**5-Hydroxylysine**

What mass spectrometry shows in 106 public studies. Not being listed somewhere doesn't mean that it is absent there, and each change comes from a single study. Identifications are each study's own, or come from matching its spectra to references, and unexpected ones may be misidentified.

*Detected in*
- blood plasma (Homo sapiens) — 19 studies
- cecal contents (Mus musculus) — 7 studies
- feces (Homo sapiens) — 6 studies
- blood plasma (Mus musculus) — 6 studies
- urine (Homo sapiens) — 5 studies
- blood serum (Mus musculus) — 5 studies
- gastrocnemius muscle (Mus musculus) — 4 studies
- blood serum (Homo sapiens) — 3 studies
- feces (Mus musculus) — 3 studies
- skeletal muscle (Bos taurus) — 2 studies
- larva (Danio rerio) — 2 studies
- liver (Homo sapiens) — 2 studies
- kidney (Mus musculus) — 2 studies
- small intestine contents (Mus musculus) — 2 studies
- cecum (Mus musculus) — 2 studies
- blood plasma (Rattus norvegicus) — 2 studies
- right ventricle (Rattus norvegicus) — 2 studies
- feces (microbial community with Homo sapiens) — 2 studies
- whole animal (Aphaenogaster picea) — 1 study
- edible part (Beta vulgaris) — 1 study
- whole animal (Caenorhabditis elegans) — 1 study
- L1 larva (Caenorhabditis elegans) — 1 study
- blood serum (Canis lupus familiaris) — 1 study
- MDCK cells (Canis lupus familiaris) — 1 study
- edible part (Capsicum annuum) — 1 study
- liver (Danio rerio) — 1 study
- latex (Hevea brasiliensis) — 1 study
- melanoma cells (Homo sapiens) — 1 study
- HT-29 cells (Homo sapiens) — 1 study
- skin fibroblasts (Homo sapiens) — 1 study
- cord blood plasma (Homo sapiens) — 1 study
- blood serum (Homo sapiens with Plasmodium falciparum) — 1 study
- HOG cells (Homo sapiens) — 1 study
- blood (Homo sapiens) — 1 study
- thyroid (Homo sapiens) — 1 study
- ovarian cancer cells (Homo sapiens) — 1 study
- esophagus (Homo sapiens) — 1 study
- MDA-MB-231 cells (Homo sapiens) — 1 study
- HEK293T cells (Homo sapiens) — 1 study
- T cells (Homo sapiens) — 1 study
- IMR-90 cells (Homo sapiens) — 1 study
- clear cell renal cell carcinoma (Homo sapiens) — 1 study
- kidney (Homo sapiens) — 1 study
- cultured cells (Lacticaseibacillus casei) — 1 study
- cecal contents (Mesocricetus auratus) — 1 study
- gut (Mus musculus) — 1 study
- feces (Mus musculus with Bacteroides acidifaciens) — 1 study
- feces (Mus musculus with Clostridia) — 1 study
- feces (Mus musculus with Escherichia coli) — 1 study
- cecal contents (Mus musculus with Clostridioides difficile) — 1 study
- kidney cortex (Mus musculus) — 1 study
- cecal contents (Mus musculus with Bacteroides thetaiotaomicron) — 1 study
- cecal contents (Mus musculus with Clostridium sporogenes) — 1 study
- cecal contents (Mus musculus with Anaerostipes sp.) — 1 study
- cecal contents (Mus musculus with Citrobacter portucalensis) — 1 study
- feces (Mus musculus with Bacteroides thetaiotaomicron) — 1 study
- feces (Mus musculus with Clostridium sporogenes) — 1 study
- feces (Mus musculus with Anaerostipes sp.) — 1 study
- feces (Mus musculus with Citrobacter portucalensis) — 1 study
- urine (Mus musculus with Anaerostipes sp.) — 1 study
- urine (Mus musculus with Citrobacter portucalensis) — 1 study
- blood serum (Mus musculus with Anaerostipes sp.) — 1 study
- blood serum (Mus musculus with Citrobacter portucalensis) — 1 study
- blood plasma (Mus musculus with Plasmodium chabaudi) — 1 study
- urine (Mus musculus) — 1 study
- cecum (Mus musculus with Escherichia coli) — 1 study
- liver (Mus musculus) — 1 study
- cecum (Mus musculus with microbial community) — 1 study
- heart (Mus musculus) — 1 study
- cecal contents (Mus musculus with Eggerthella lenta) — 1 study
- large intestine contents (Mus musculus) — 1 study
- large intestine contents (Mus musculus with Eggerthella lenta) — 1 study
- small intestine contents (Mus musculus with Eggerthella lenta) — 1 study
- cultured kidney cells (Mus musculus) — 1 study
- colon mucosa (Mus musculus) — 1 study
- stomach contents (Mus musculus) — 1 study
- proximal small intestine contents (Mus musculus) — 1 study
- mid small intestine contents (Mus musculus) — 1 study
- distal small intestine contents (Mus musculus) — 1 study
- colon contents (Mus musculus) — 1 study
- lung tumor-derived cell lines (Mus musculus) — 1 study
- 3T3-L1 cells (Mus musculus) — 1 study
- splenic Tfh cells (Mus musculus) — 1 study
- rumen fluid (Ovis aries) — 1 study
- cultured cells (Porphyromonas gingivalis) — 1 study
- blood serum (Rattus norvegicus) — 1 study
- liver (Rattus norvegicus) — 1 study
- brain (Rattus norvegicus) — 1 study
- gut (microbial community with Mus musculus) — 1 study
- small intestine contents (microbial community with Mus musculus) — 1 study
- cecal contents (microbial community with Mus musculus) — 1 study
- feces (microbial community with Canis lupus) — 1 study
- feces (microbial community with Mus musculus) — 1 study

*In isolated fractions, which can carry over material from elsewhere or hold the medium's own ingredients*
- cultured cells, culture medium (Acutalibacter muris) — 1 study
- cultured cells, culture medium (Akkermansia muciniphila) — 1 study
- cultured cells, culture medium (Bacteroides caecimuris) — 1 study
- cultured cells, culture medium (Bifidobacterium animalis) — 1 study
- cultured cells, culture medium (Blautia coccoides) — 1 study
- cultured cells, culture medium (Clostridium innocuum) — 1 study
- cultured cells, culture medium (Enterocloster clostridioformis) — 1 study
- cultured cells, culture medium (Enterococcus faecalis) — 1 study
- cultured cells, culture medium (Flavonifractor plautii) — 1 study
- cultured cells, culture medium (Limosilactobacillus reuteri) — 1 study
- cultured cells, culture medium (Muribaculum intestinale) — 1 study
- cultured cells, culture medium (Turicimonas muris) — 1 study

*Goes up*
- obesity without neuropathy vs lean controls, in blood plasma of obese adults vs blood plasma of lean adults without neuropathy: 1.7x (n=43)
- obese with neuropathy vs lean controls, in blood plasma of obese adults vs blood plasma of lean adults without neuropathy: 1.9x (n=43)
- streptomycin treatment vs untreated, in cecal contents of adult C57BL/6 mice: 3.5x (n=4)
- DSS colitis (1.5% DSS for 5 days) vs control, in cecal contents of C57BL/6 mice: 3.4x (n=5)
- Bacteroides thetaiotaomicron mono-colonization vs germ-free, in cecal contents of adult male Swiss Webster mice: 2.1x (n=4)
- simplified microbiota colonization vs germ-free, in cecum content of 12-week-old mice: 3.5x (n=8)
- SPF microbiota colonization vs germ-free, in cecum content of 12-week-old mice: 2.6x (n=7)
- amoxicillin vs vehicle, in luminal contents of the cecum of C57BL/6 mice: 1.9x (n=6)
- fiber-rich vs fiber-free diet, both germ-free, in cecal contents of germ-free BALB/c mice: 2.7x (n=4)
- fiber-rich vs fiber-free diet, both colonized with 14SM, in cecal contents of BALB/c mice colonized with a 14-member synthetic human gut microbiota: 2.2x (n=4)
- 14SM colonization vs germ-free, both on fiber-free diet, in cecal contents of BALB/c mice colonized with a 14-member synthetic human gut microbiota vs cecal contents of germ-free BALB/c mice: 1.7x (n=4)
- early stage ESCC tumour vs normal tissue, in esophageal mucosa tissue from people with or without esophageal squamous cell carcinoma: 5.1x (n=16)
- Bacteroides thetaiotaomicron mono-colonization vs germ-free, in feces of adult male Swiss Webster mice: 1.5x (n=4)
- transverse aortic constriction vs sham surgery, both on vehicle, in heart tissue of mice: 4.7x (n=4)
- prenatal rapamycin vs vehicle in Tsc1 knockout, in kidneys of newborn (P0) mice: 1.8x (n=5)
- intrahepatic cholangiocarcinoma tumor vs surrounding non-tumor tissue, in liver tissue of patients with intrahepatic cholangiocarcinoma: 2.7x (n=6)
- 4T1 breast cancer (14 days) vs sham, in wild type, in liver of adult female BALB/c mice: 1.8x (n=5)
- SC144 vs vehicle, both in monocrotaline rats, in right ventricular free wall of adult male rats: 1.6x (n=10)

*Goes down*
- STZ plus high-fat diet (STAM) vs control at 7 weeks of age, in serum of male C57BL/6 STAM-model mice at 7 weeks of age: 2.6x (n=5)
- Clostridia consortium colonization vs germ-free, in feces of germ-free C57BL/6 mice: 3.2x (n=4)
- Clostridium sporogenes mono-colonization vs germ-free, in feces of adult male Swiss Webster mice: 1.5x (n=4)
- week 4 vs week 1 after diagnosis, in stool of people with primary Clostridioides difficile infection: 2.7x (n=36)
- age 2 months vs birth, in feces of infants and young children: 11x (n=40)
- age 6 months vs birth, in feces of infants and young children: 17x (n=40)
- age 24 months vs birth, in feces of infants and young children: 31x (n=40)
- 7 days hindlimb immobilization vs control, in gastrocnemius muscle of 11-week-old male C57BL/6J mice: 2.3x (n=4)
- 48 h fasting vs control, in gastrocnemius muscle of 4-month-old male C57BL/6J mice: quantified only in control (n=4)
- CHCHD10 S59L/+ knock-in vs wild type, in heart of symptomatic mice: 2.9x (n=12)
- ischemia-reperfusion injury vs sham, in kidney of adult male C57BL/6 mice 21 days after unilateral renal surgery: 5.5x (n=4)
- nephron progenitor Tsc1 knockout vs wild type, both vehicle, in kidneys of newborn (P0) mice: 2.6x (n=7)
- cecal ligation and puncture sepsis (24 h) vs sham, both given 12C-serine, in kidney of adult mice: 5.7x (n=4)
- human amylin transgenic (HIP) vs wild type, in liver of 1-year-old rats: 2.3x (n=10)
- Ndufs4 knockout vs wild type, in urine of fasted male mice: 1.8x (n=25)
- fasting for 4 hours vs fed ad libitum, in whole Caenorhabditis elegans worms: 4.6x (n=3)